**TOM71 (Protein TOM71) in Saccharomyces cerevisiae**

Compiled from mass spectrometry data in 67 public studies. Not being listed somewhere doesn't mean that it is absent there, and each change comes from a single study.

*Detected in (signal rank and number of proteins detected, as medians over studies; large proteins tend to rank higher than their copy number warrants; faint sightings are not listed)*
- cultured cells; #1400 of 3500 (56 studies, middle half 1100 to 1700)

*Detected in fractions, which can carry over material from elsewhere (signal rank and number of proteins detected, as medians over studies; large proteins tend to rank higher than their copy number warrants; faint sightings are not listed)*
- cultured cells, carbonate-washed membranes; #150 of 2900 (1 study)
- cultured cells, ER membranes, Elo3 immunoisolation; #150 of 2100 (1 study)
- cultured cells, ER membranes, Rtn1 immunoisolation; #200 of 1600 (1 study)
- cultured cells, mitochondria; #340 of 2800 (5 studies, 150 to 610)
- cultured cells, vacuolar membrane; #330 of 2600 (1 study)
- cultured cells, crude membranes; #480 of 3500 (1 study)
- cultured cells, nucleus; #640 of 3300 (1 study)
- cultured cells, 3,000 g pellet; #760 of 3900 (1 study)
- cultured cells, insoluble fraction; #720 of 3200 (2 studies, 560 to 870)
- cultured cells, chromatin; #860 of 4000 (1 study)
- cultured cells, 1,000 g pellet; #910 of 3900 (1 study)

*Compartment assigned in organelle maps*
- mitochondrion; yeast cells

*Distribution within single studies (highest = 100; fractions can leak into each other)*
- fractions of cultured cells: ER membranes, Rtn1 immunoisolation 100, carbonate-washed membranes 60, crude membranes 26, whole 17
- fractions of cultured cells: 3,000 g pellet 100, 1,000 g pellet 77, 6,000 g pellet 27, 12,000 g pellet 1

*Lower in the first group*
- desiccated and rehydrated soluble fraction vs total lysate — clarified lysate of Saccharomyces cerevisiae BY4742 cells from log-phase culture — 1.9-fold (n=3)

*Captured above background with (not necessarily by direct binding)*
- Atg11-3GFP pull-down vs GFP alone — anti-GFP pull-downs from phosphate-starved (8 h) Saccharomyces cerevisiae cells — quantified only in Atg11-GFP (n=4)
- DestniID-Odc1 proximity labeling vs empty-vector control — streptavidin pull-downs of desthiobiotin-labeled proteins from Saccharomyces cerevisiae cells — 4.9-fold (n=3)

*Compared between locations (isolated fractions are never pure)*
- pellet vs supernatant fraction, unstressed — high-speed sedimentation fractions of cross-linked lysate of Saccharomyces cerevisiae cells expressing Myc-tagged Tpk3 — 2.9-fold higher (n=3)
- Elo3-isolated ER membranes vs whole cell lysate — Saccharomyces cerevisiae cells expressing Elo3 bait grown in SCD complete medium — 8.3-fold higher (n=3)
- Rtn1-isolated ER membranes vs whole cell lysate — Saccharomyces cerevisiae cells expressing Rtn1 bait grown in SCD complete medium — 7.6-fold higher (n=3)

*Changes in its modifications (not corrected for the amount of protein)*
- S55 phosphorylation (P38825): rapamycin for 1 h vs untreated, in npr1 deletion cells — Saccharomyces cerevisiae cells grown in synthetic dextrose complete medium — 1.7-fold lower (n=3)
- S76 phosphorylation (P38825): nitrogen starvation vs exponential growth, wild type — Saccharomyces cerevisiae wild-type cells grown in synthetic dextrose complete medium — 1.6-fold higher (n=6)